Drosophila melanogaster skap – Succinate--CoA ligase

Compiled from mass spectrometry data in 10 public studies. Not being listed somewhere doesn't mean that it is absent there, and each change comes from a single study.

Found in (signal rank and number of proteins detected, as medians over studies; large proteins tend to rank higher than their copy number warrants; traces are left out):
  whole body: rank 71 of 3100 (1 study)
  female reproductive tract: rank 99 of 1700 (1 study)
  testis: rank 180 of 5700 (1 study)
  S2R+ cells: rank 340 of 4200 (1 study)
  trachea: rank 200 of 700 (1 study)
  midgut: rank 350 of 1900 (2 studies, 260 to 450)
  male accessory gland: rank 360 of 1500 (1 study)
  S2 cells: rank 360 of 1400 (1 study)
  S2 cells (Drosophila melanogaster with Cricket paralysis virus): rank 380 of 1400 (1 study)

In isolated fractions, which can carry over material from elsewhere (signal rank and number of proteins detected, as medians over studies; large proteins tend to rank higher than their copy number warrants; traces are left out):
  L2-4 cells, soluble nuclear extract: rank 200 of 3800 (1 study)
  L2-4 cells, membranes: rank 340 of 3900 (1 study)
  L2-4 cells, chromatin: rank 340 of 3400 (1 study)
  L2-4 cells, final pellet: rank 420 of 3300 (1 study)
  L2-4 cells, cytoplasm: rank 740 of 3300 (1 study)
  S2 cells, lipid droplets: rank 950 of 4100 (1 study)

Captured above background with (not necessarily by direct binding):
  NeutrAvidin pull-downs of biotinylated proteins from fat body of Drosophila melanogaster larvae 6 h after wing imaginal disc ablation | Golgi Mgat2-TurboID vs cytosolic V5-TurboID labeling | 2-fold (n=3)
  NeutrAvidin pull-downs of biotinylated proteins from fat body of Drosophila melanogaster larvae 6 h after wing imaginal disc ablation | ER BirA*G3-ER vs cytosolic V5-TurboID labeling | 2.1-fold (n=3)